# OJ1484_G09.129-1 (phosphoenolpyruvate carboxylase) in Oryza sativa

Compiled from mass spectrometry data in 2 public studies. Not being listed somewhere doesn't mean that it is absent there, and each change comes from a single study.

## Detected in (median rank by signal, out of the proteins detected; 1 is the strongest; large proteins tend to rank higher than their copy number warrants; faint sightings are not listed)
* seedling [#150 of 4200 (1 study)]
* seed [#860 of 6000 (1 study)]

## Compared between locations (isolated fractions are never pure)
* Oryza sativa; seed vs leaf: 2.5x lower (n=3)